Title: Arabidopsis thaliana KDSA2 – 2-dehydro-3-deoxyphosphooctonate aldolase 2

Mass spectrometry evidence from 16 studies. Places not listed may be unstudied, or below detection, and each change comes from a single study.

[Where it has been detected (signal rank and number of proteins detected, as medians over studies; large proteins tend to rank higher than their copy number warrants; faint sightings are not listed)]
- seed; #1800 of 7800 (1 study)
- shoot; #1900 of 6100 (2 studies, 1200 to 2600)
- root; #2400 of 7600 (3 studies, 1200 to 3700)
- rosette; #2200 of 4600 (2 studies, 2100 to 2300)
- seedling; #2700 of 5700 (6 studies, 2000 to 4200)
- whole plant; #3700 of 7700 (2 studies, 2900 to 4500)

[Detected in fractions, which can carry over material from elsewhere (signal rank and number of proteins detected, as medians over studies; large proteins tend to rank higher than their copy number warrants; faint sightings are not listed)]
- seed, polysomes; #1100 of 6400 (1 study)

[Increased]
- roots of Arabidopsis thaliana seedlings; G. diazotrophicus PAL5 volatiles (21 days) vs no volatiles: 1.6× (n=3)
- roots of 14-day-old Arabidopsis thaliana seedlings grown on MS Gelzan plates; proUBQ10::sfGFP-MfnG (OMY-producing) vs wild type: 1.7× (n=3)